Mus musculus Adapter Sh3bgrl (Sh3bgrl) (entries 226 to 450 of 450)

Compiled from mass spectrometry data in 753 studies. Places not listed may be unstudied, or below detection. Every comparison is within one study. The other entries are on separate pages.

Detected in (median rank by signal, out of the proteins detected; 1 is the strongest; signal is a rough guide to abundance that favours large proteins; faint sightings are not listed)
- bone marrow	rank 1200 of 2600 (5 studies, 530 to 1400)
- leukemia stem cells	rank 1900 of 6100 (2 studies, 1600 to 2100)
- back skin	rank 1500 of 3600 (1 study)
- synovial fluid	rank 1100 of 2000 (1 study)
- tenocytes	rank 1900 of 6200 (1 study)
- naive CD4+ T cells	rank 1400 of 3100 (1 study)
- prefrontal cortex	rank 1900 of 5600 (4 studies, 1500 to 2800)
- cerebellum	rank 1700 of 4500 (10 studies, middle half 1300 to 2000)
- cytotoxic T cells	rank 2000 of 6600 (5 studies, 1700 to 2600)
- MEF cells	rank 1800 of 5100 (1 study)
- B16 cells	rank 1900 of 5600 (1 study)
- monocytic MDSCs	rank 1100 of 1900 (1 study)
- corpus callosum	rank 1800 of 5100 (2 studies, 1500 to 2100)
- nucleus accumbens	rank 1000 of 1500 (3 studies, 750 to 1200)
- splenic CD4+ T cells	rank 1100 of 1700 (1 study)
- back skin dermis	rank 1100 of 1900 (1 study)
- mIMCD3 cells	rank 1900 of 5400 (1 study)
- muscle	rank 1600 of 3500 (1 study)
- microglia	rank 1900 of 5200 (9 studies, middle half 1400 to 2500)
- ventral mesencephalon	rank 1000 of 1500 (1 study)
- Pfa1 embryonic fibroblasts	rank 1200 of 1900 (1 study)
- right atrium	rank 2000 of 5500 (2 studies, 1600 to 2400)
- thalamus	rank 2600 of 8800 (1 study)
- spinal cord stem cell cultures	rank 1900 of 4900 (1 study)
- N9 microglia	rank 2200 of 6300 (1 study)
- heart infarct border zone	rank 1500 of 2900 (1 study)
- tail tendon	rank 1300 of 2300 (1 study)
- ML-1 cells	rank 2400 of 7000 (1 study)
- glomerular endothelial cells	rank 1800 of 4000 (1 study)
- cortical GFP-negative cells	rank 1800 of 3900 (2 studies, 1600 to 2000)
- soleus muscle	rank 1900 of 4200 (7 studies, 650 to 3300)
- activated T cells	rank 1400 of 2300 (1 study)
- ventral tegmental area	rank 1700 of 3200 (1 study)
- MH22a cells	rank 2400 of 6300 (1 study)
- heart left ventricle	rank 1900 of 4200 (3 studies, 890 to 2100)
- brainstem	rank 2100 of 5000 (2 studies, 2100 to 2200)
- induced regulatory T cells	rank 1900 of 3800 (1 study)
- lung tumor-derived cells	rank 1400 of 2000 (1 study)
- lens	rank 1700 of 3100 (2 studies, 1200 to 2200)
- TtT/GF cells	rank 1400 of 2000 (1 study)
- small intestine epithelium	rank 2000 of 4200 (2 studies, 1500 to 2500)
- lens fiber cells	rank 1500 of 2400 (1 study)
- NSC-34 cells	rank 2500 of 6300 (1 study)
- B16-F10 cells	rank 2700 of 7400 (1 study)
- sperm	rank 2100 of 4200 (3 studies, 1300 to 2100)
- mammary xenograft tumor (Homo sapiens with Mus musculus)	rank 2900 of 8100 (1 study)
- pulmonary artery smooth muscle cells	rank 1500 of 2200 (1 study)
- left atrium	rank 2400 of 5300 (2 studies, 1800 to 3000)
- cardiomyocytes	rank 2500 of 5800 (2 studies, 2100 to 2900)
- Y1 cells	rank 2000 of 3400 (1 study)
- colon epithelial cells	rank 2500 of 5800 (4 studies, 1000 to 4500)
- rectus femoris muscle	rank 1800 of 2700 (1 study)
- cultured microglia	rank 2900 of 7000 (1 study)
- Th17 cells	rank 1900 of 3100 (1 study)
- saliva	rank 1800 of 2700 (1 study)
- lymph node fibroblastic reticular cells	rank 1800 of 2800 (1 study)
- Neuro-2a cells	rank 3000 of 7200 (2 studies, 2700 to 3300)
- spinal cord neural stem cells	rank 2600 of 5400 (1 study)
- proximal colon	rank 2800 of 5900 (1 study)
- gastruloids	rank 2700 of 5500 (1 study)
- gastrocnemius muscle	rank 2400 of 4100 (3 studies, 1800 to 2700)
- tibialis anterior muscle	rank 2000 of 3000 (1 study)
- distal colon	rank 2900 of 6000 (1 study)
- cancer-associated fibroblasts	rank 2800 of 5500 (1 study)
- mini-oocytes	rank 3000 of 6000 (1 study)
- kidney tubules	rank 3000 of 6100 (2 studies, 2800 to 3200)
- mixed forebrain culture	rank 2300 of 3300 (1 study)
- colon epithelium (Mus musculus with Citrobacter rodentium)	rank 3300 of 6300 (1 study)
- round spermatids	rank 3100 of 5200 (1 study)
- Th2 cells	rank 3700 of 7200 (2 studies, 3300 to 4100)
- embryonic stem cells	rank 3100 of 5000 (6 studies, 2700 to 4200)
- T-cell blasts	rank 2800 of 4100 (1 study)
- lymph node T cells	rank 3800 of 7000 (1 study)
- spleen B cells	rank 3700 of 5900 (2 studies, 3100 to 4300)
- blood myeloid cells	rank 3700 of 6000 (1 study)
- MIN6 cells	rank 4900 of 8300 (1 study)
- pluripotent stem cells	rank 4900 of 7000 (1 study)
- hippocampal graft (Homo sapiens with Mus musculus)	rank 5300 of 7600 (1 study)

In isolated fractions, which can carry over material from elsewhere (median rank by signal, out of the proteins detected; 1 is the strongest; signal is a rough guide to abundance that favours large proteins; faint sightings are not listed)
- mesothelial cells, cytosol	rank 50 of 4200 (1 study)
- gonadal white adipocytes, culture medium	rank 120 of 6900 (1 study)
- bone marrow, cytoplasm	rank 260 of 7300 (1 study)
- cortical cultures, culture medium (Mus musculus with Human alphaherpesvirus 1)	rank 180 of 2600 (1 study)
- fibroblasts, culture medium	rank 160 of 1900 (2 studies, 140 to 180)
- cortical cultures, culture medium	rank 190 of 2500 (1 study)
- blood serum, VLDL	rank 140 of 960 (1 study)
- bone marrow-derived macrophages, culture medium	rank 170 of 1200 (1 study)
- brain microvessels, microvascular fragments	rank 520 of 9100 (1 study)
- astrocytes, culture medium	rank 330 of 3400 (1 study)
- bone marrow neutrophils, neutrophil extracellular traps	rank 490 of 4600 (1 study)
- cortical neuron neurites, neurites	rank 490 of 4500 (1 study)
- bone marrow neutrophils, neutrophil extracellular traps (Mus musculus with SFTS virus)	rank 510 of 4200 (1 study)
- pancreatic cancer cells, culture medium	rank 440 of 2800 (1 study)
- cortical neuron soma, soma	rank 640 of 5800 (1 study)
- embryonic fibroblasts, cytoplasm	rank 380 of 2000 (1 study)
- small intestinal epithelial cells, cytosol	rank 640 of 4900 (1 study)
- 9091 pancreatic cancer cells, culture medium	rank 510 of 2700 (1 study)
- primary hepatocytes, culture medium	rank 560 of 2900 (1 study)
- hippocampus, cytosol	rank 960 of 7800 (1 study)
- C2C12 cells, cytoplasm	rank 910 of 6900 (1 study)
- mesothelial cells, membranes	rank 850 of 6000 (1 study)
- lung, insoluble fraction	rank 490 of 2000 (1 study)
- brain endothelial cells, culture medium	rank 510 of 2000 (1 study)
- MC38 cells, culture medium	rank 500 of 1800 (1 study)
- MH-S cells, extracellular vesicles	rank 790 of 4300 (1 study)
- bone marrow, membranes	rank 1200 of 8500 (1 study)
- hepatic stellate cells, cytosol	rank 740 of 3100 (1 study)
- primary myoblasts, cytoplasm	rank 850 of 3800 (1 study)
- liver, cytoplasm	rank 1200 of 6600 (1 study)
- frontal cortex, synaptosomes	rank 800 of 3000 (1 study)
- 8661 pancreatic cancer cells, culture medium	rank 760 of 2600 (1 study)
- iKras PDAC cells, OOPS organic phase	rank 800 of 2800 (1 study)
- cerebral cortex, cytosol	rank 1500 of 8200 (1 study)
- hippocampus, synaptosomes	rank 1800 of 6600 (2 studies, 1200 to 2300)

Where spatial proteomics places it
- cytosol	E14TG2a cells
- cytoplasm	liver

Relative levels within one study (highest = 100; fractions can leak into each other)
- right atrium 100, left atrium 99, left ventricle 55, right ventricle 33
- mesangial cells 100, glomerular endothelial cells 38, podocytes 29
- lung 100, heart 66, telencephalon 59, skeletal muscle 56, down to liver 33
- BV-2 cells 100, microglia 16, cultured microglia 15
- liver 100, brain 79, kidney 57
- gonadal adipose tissue 100, subcutaneous white adipose tissue 88, liver 62, lung 57, down to spleen 22
- sciatic nerve 100, paw skin 67, dorsal root ganglion 38, dorsal spinal cord 25
- fractions of neural stem cells: cytosol 100, whole 25, nucleus 4
- fractions of 4T1 cells: motile vesicles 100, large extracellular vesicles 53, blebbisomes 43, 2800 g pellet 41, down to small extracellular vesicles 37

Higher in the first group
- low-quality vs standard-quality feeder layer, medium at 6 h, in conditioned medium of lethally irradiated mouse 3T3-J2 fibroblast feeder cells: 3-fold (n=3)
- trametinib plus nintedanib (3 days) vs untreated, in secreted proteins in concentrated culture supernatant of mouse 9091 pancreatic cancer cells: 1.6-fold (n=3)
- trametinib plus nintedanib (7 days) vs untreated, in secreted proteins in concentrated culture supernatant of mouse 9091 pancreatic cancer cells: 1.9-fold (n=3)
- activated vs naive, in primary B cells from mouse lymph nodes: 1.5-fold (n=3)
- anti-CD40 (40 h) vs naive, in B cells purified from lymph nodes of adult C57BL/6 mice: 1.5-fold (n=3)
- anti-IgM (40 h) vs naive, in B cells purified from lymph nodes of adult C57BL/6 mice: 1.9-fold (n=3)
- anti-IgM + anti-CD40 (40 h) vs naive, in B cells purified from lymph nodes of adult C57BL/6 mice: 1.6-fold (n=3)
- 48 h of epiblast-like cell induction vs untreated, in mouse embryonic stem cells (E14TG2a) differentiated towards epiblast-like cells: 1.5-fold (n=4)
- 72 h of epiblast-like cell induction vs untreated, in mouse embryonic stem cells (E14TG2a) differentiated towards epiblast-like cells: 2.6-fold (n=4)
- XO vs XX wild type, in female 1.8 XX mouse embryonic stem cells: 1.9-fold (n=6)
- Klhl13 and Dusp9 heterozygous deletion vs XX wild type, in female 1.8 XX mouse embryonic stem cells: 2-fold (n=6)
- epiblast-like cells (48 h differentiation) vs naive embryonic stem cells, both wild type, in epiblast-like cells differentiated for 48 h from mouse J1 embryonic stem cells vs naive mouse J1 embryonic stem cells cultured in 2i/LIF: 2.1-fold (n=3)
- Elp3 knockout vs control, both DMSO, in mouse EPP2 pancreatic cancer cells with doxycycline-induced Cas9: 1.6-fold (n=5)
- COX10 knockout vs wild type, in gastrocnemius muscle of adult male mice: 1.7-fold (n=3)
- 48 h vs 0 h, in mouse embryonic stem cell-derived gastruloids: 1.6-fold (n=3)
- 72 h vs 0 h, in mouse embryonic stem cell-derived gastruloids: 2.6-fold (n=3)
- 96 h vs 0 h, in mouse embryonic stem cell-derived gastruloids: 2.1-fold (n=3)
- 120 h vs 0 h, in mouse embryonic stem cell-derived gastruloids: 2.3-fold (n=3)
- Bud23 knockout (Mck-Cre) vs Cre-negative littermate control, in hearts of 26-day-old Bud23 fl/fl mice: 1.6-fold (n=3)
- type 2 diabetes (DMSO vehicle) vs healthy control, in hippocampus of adult mice: 1.7-fold (n=4)
- high-fat diet-induced obesity vs chow-fed control, in inguinal white adipose tissue of adult male C57BL/6J mice: 2.2-fold (n=5)
- differentiated enterocyte-like state (Wnt inhibition with IWP-2) vs crypt-like state (Wnt stimulation with CHIR99021), in mini-gut organoids grown from mouse Lgr5+ intestinal stem cells in Matrigel: 1.6-fold (n=3)
- differentiated (Wnt inhibition, IWP-2) vs crypt-like (Wnt stimulation, CHIR99021), in mini-gut organoids grown in Matrigel from mouse Lgr5+ intestinal stem cells: 1.6-fold (n=3)
- unilateral ureteral obstruction vs sham operation, in kidney of adult mice: 10-fold (n=5)
- liver-specific Uox knockout vs control, in kidney of mice with hepatocyte-specific Uox deletion and control mice: 1.5-fold (n=6)
- hepatocyte-specific HyD-LIR-Venus expression (Alb-Cre) vs HyD-LIR flox/flox control without Cre, in livers of 5-week-old HyD-LIR flox/flox mice: 1.5-fold
- Apc/Smad4 intestinal cancer cachexia vs wild-type littermates, females, in liver of C57BL/6N-background mice: 1.7-fold (n=2)
- Apc/Smad4 intestinal cancer cachexia vs wild-type littermates, males, in liver of C57BL/6N-background mice: 1.6-fold (n=2)
- SEKI melanoma xenograft cachexia vs tumour-free controls, females, in liver of BALB/c nude mice: 1.3-fold (n=2)
- SEKI melanoma xenograft cachexia vs tumour-free controls, males, in liver of BALB/c nude mice: 1.4-fold (n=2)
- NRF1 knockout vs control, in liver of adult C57BL/6 mice: 3.2-fold (n=12)
- hepatocyte Tsc1 knockout with RagA GTP vs wild type, in livers of adult female mice after 24 h fasting: 1.5-fold (n=4)
- hepatocyte-specific Atg7 knockout vs control, in cytoplasmic fraction of livers from 3-month-old C57BL/6 mice: 1.7-fold
- Neisseria OMVs (50 µg/mL, 24 h) vs PBS, in mouse macrophages in culture: 1.8-fold (n=3)
- IL-4 vs untreated, in cultured primary mouse mast cells: 1.8-fold (n=4)
- IgE and IL-4 vs untreated, in cultured primary mouse mast cells: 1.8-fold (n=4)
- IgE and IL-33 vs untreated, in cultured primary mouse mast cells: 1.9-fold (n=4)
- IL-4 and IL-33 vs untreated, in cultured primary mouse mast cells: 2.3-fold (n=4)
- IgE, IL-4 and IL-33 vs untreated, in cultured primary mouse mast cells: 2.3-fold (n=4)
- APP NL-G-F knock-in vs wild type, 12 months old, in CD11b-positive microglia isolated from cerebrum of mice: 1.9-fold (n=3)
- valinomycin vs vehicle, in mouse NIH-3T3 fibroblasts: 2-fold (n=3)
- round spermatids vs late diplotene spermatocytes, in sorted male germ cells from mouse testis: 3-fold (n=3)
- imiquimod with vehicle gel vs vehicle gel only, in back skin of adult mice: 1.6-fold (n=6)
- activated (CD11a-positive) vs control (CD11a-negative) CD4+ T cells, in wild-type mice, in flow-sorted splenic CD4+ T cells from Plasmodium chabaudi-infected mice at day 6 of infection: 2-fold (n=3)
- activated (CD11a-positive) vs control (CD11a-negative) CD4+ T cells, in P2rx7 knockout mice, in flow-sorted splenic CD4+ T cells from Plasmodium chabaudi-infected mice at day 6 of infection: 1.8-fold (n=3)
- smooth muscle-specific LRP1 knockout vs wild type, in superior mesenteric artery of 14-week-old mice: 3.5-fold (n=4)
- Mov10l1 conditional knockout vs littermate control, in testes of adult mice: 1.6-fold (n=5)

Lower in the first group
- angiotensin II infusion vs saline, in aorta segments of adult male Ldlr-/- mice: 2-fold (n=48)
- LPS + IL-4 stimulation vs naive, in primary B cells from mouse lymph nodes, activated in culture: 6-fold (n=3)
- LPS and IL-4 (24 h) vs naive, in CD19+ B cells sorted from lymph nodes of adult C57BL/6 mice: 3.3-fold (n=3)
- TLR9 ligand added vs none, in wild-type B cells stimulated with anti-IgM and anti-CD40, in splenic CD23+ B cells from mice, purified and stimulated in vitro: 1.5-fold (n=4)
- TLR9 ligand added vs none, in Rock1 knockout B cells stimulated with anti-IgM and anti-CD40, in splenic CD23+ B cells from mice, purified and stimulated in vitro: 1.4-fold (n=4)
- anti-CD40 + IL-4 (40 h) vs naive, in B cells purified from lymph nodes of adult C57BL/6 mice: 1.7-fold (n=3)
- 5 days after Trypanosoma brucei brucei infection vs before infection, in haptoglobin-knockout mice, in blood plasma of haptoglobin-knockout mice: 3.1-fold (n=4)
- 4 weeks vs 1 week of age, in brain of C57BL/6J mice: 2-fold (n=9)
- insulin (10 nM, 6 h) vs untreated, in conditioned serum-free medium of differentiated C2C12 myotubes: 1.8-fold (n=5)
- unstable plaque vs healthy plaque-free artery, in carotid artery and aortic vessel segments of ApoE-/- C57BL/6J mice on a high-fat diet after tandem stenosis surgery: 1.9-fold (n=8)
- CD3/CD28 activation for 24 h vs non-stimulated, empty vector, in primary CD4+ T cells from mice transduced with an empty vector: 1.8-fold (n=4)
- CD3/CD28 activation for 48 h vs non-stimulated, empty vector, in primary CD4+ T cells from mice transduced with an empty vector: 1.8-fold (n=4)
- wild-type C. rodentium-attached cells (6 dpi) vs uninfected, in EpCAM+ colonic epithelial cells sorted from distal colon of C57BL/6 mice: 1.6-fold (n=3)
- CRM12 C. rodentium-attached cells (6 dpi) vs uninfected, in EpCAM+ colonic epithelial cells sorted from distal colon of C57BL/6 mice: 1.6-fold (n=3)
- C. rodentium-attached vs non-attached cells, CRM12 infection at 6 dpi, in EpCAM+ colonic epithelial cells sorted from distal colon of C57BL/6 mice: 1.6-fold (n=3)
- Beng50 vs untreated, wild-type cells, in cultured mouse cells with wild-type ZNG1: 2.3-fold (n=4)
- CYLD-deficient vs wild-type, day 3 of reprogramming, in mouse embryonic fibroblasts and early iPSC colonies during reprogramming with Yamanaka factors: 1.9-fold (n=3)
- CYLD-deficient vs wild-type, day 4 of reprogramming, in mouse embryonic fibroblasts and early iPSC colonies during reprogramming with Yamanaka factors: 3.2-fold (n=3)
- Lonp1 siRNA knockdown (48 h) vs non-targeting siRNA, in immortalized mouse embryonic fibroblasts: 1.7-fold (n=3)
- Clpp knockout plus Lonp1 knockdown vs control, in immortalized mouse embryonic fibroblasts: 1.8-fold (n=3)
- Dmxl1 and Dmxl2 double knockout vs control sgRNA, in conditioned Opti-MEM medium (secretome) of doxycycline-induced Cas9 mouse embryonic fibroblasts: 3-fold (n=5)
- 2i + LIF medium vs serum + LIF medium, in 46C mouse embryonic stem cells: 2.6-fold (n=2)
- 4 weeks vs 1 week of age, in kidney of C57BL/6J mice: 1.8-fold (n=10)
- 4 weeks vs 1 week of age, in liver of C57BL/6J mice: 1.5-fold (n=10)
- osmotic stress (sucrose 450 mosm/L, 24 h) vs control medium, both mock transfected, in mouse embryonic fibroblast (MEF) cells: 3-fold (n=5)
- osmotic stress (sucrose 450 mosm/L, 24 h) vs control medium, both Bpgm knockdown, in mouse embryonic fibroblast (MEF) cells: 2.7-fold (n=5)
- 24 h activation with anti-CD3/CD28 vs resting, young mice, in naive CD4+ T cells purified from spleens of mice: 1.8-fold (n=3)
- Mettl9 knockout vs wild type, in neural stem cells differentiated in culture from mouse E14 embryonic stem cells: 1.5-fold (n=3)
- valinomycin with oleic acid vs valinomycin alone, in mouse NIH-3T3 fibroblasts: 2.7-fold (n=3)
- 24 h 2D culture of primary hepatocytes vs whole liver, in primary hepatocytes isolated from liver of adult male C57BL/6NTac mice and 2D-cultured vs liver of adult male C57BL/6NTac mice: 3.3-fold (n=8)
- zileuton vs vehicle gel, both with imiquimod, in back skin of adult mice: 1.7-fold (n=6)

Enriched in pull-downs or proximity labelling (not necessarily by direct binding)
- anti-α5 IP vs anti-Gria2/3 control IP, in immunoprecipitates from mouse hippocampus extract: 2-fold (n=4)

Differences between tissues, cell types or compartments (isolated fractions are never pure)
- MoVes vs small EVs, in extracellular vesicles from mouse 4T1 breast cancer cells: 3-fold higher (n=3)
- MoVes vs large EVs, in extracellular vesicles from mouse 4T1 breast cancer cells: 1.6-fold higher (n=3)
- brain capillary fraction vs whole brain lysate, in Mus musculus: 5.4-fold lower (n=4)
- isolated brain endothelial cells vs full brain tissue, in Mus musculus: 2.3-fold higher (n=4)
- GFP-positive interneurons vs GFP-negative cells, both from sham mice, in Mus musculus: 2.3-fold higher (n=6)
- GFP-positive interneurons vs GFP-negative cells, both sham, in Mus musculus: 1.6-fold higher (n=6)
- BFP-positive vs reporter-negative cells, in FACS-sorted cells from mouse embryonic stem cell-derived gastruloids: 3.4-fold lower (n=3)
- GFP-positive vs reporter-negative cells, in FACS-sorted cells from mouse embryonic stem cell-derived gastruloids: 1.5-fold lower (n=3)
- RFP-positive vs reporter-negative cells, in FACS-sorted cells from mouse embryonic stem cell-derived gastruloids: 2.6-fold lower (n=3)
- kidney vs brain, in Mus musculus: 1.4-fold lower (n=2)
- abscess vs cortex, 4 days post infection, in Mus musculus: 4-fold higher (n=3)
- left atrium vs left ventricle, in heart tissue of mice: 1.6-fold higher (n=3)
- lung vs liver, ZT7, in Mus musculus nuclear extract: 5.2-fold higher (n=3)
- lung vs liver, ZT10, in Mus musculus nuclear extract: 3-fold higher (n=3)
- mesangial cells vs endothelial cells, in Mus musculus: 2.3-fold higher (n=5)
- nucleus vs whole cell input, in mouse neural stem cells: 5.8-fold lower (n=4)
- nucleus vs cytosol, in mouse neural stem cells: 24-fold lower (n=4)
- sorted mast cells vs total peritoneal exudate cells, in Mus musculus: 2.9-fold lower (n=6)
- right atrium vs right ventricle, in heart tissue of mice: 2.9-fold higher (n=3)
- epithelial cell-enriched fraction vs whole jejunum tissue, in Mus musculus: 2.1-fold lower (n=9)
- exosomes vs parental cell lysate, in Mus musculus T-cell blasts: 2.6-fold higher (n=3)
- telencephalon vs cerebellum, in Mus musculus: 1.3-fold higher (n=4)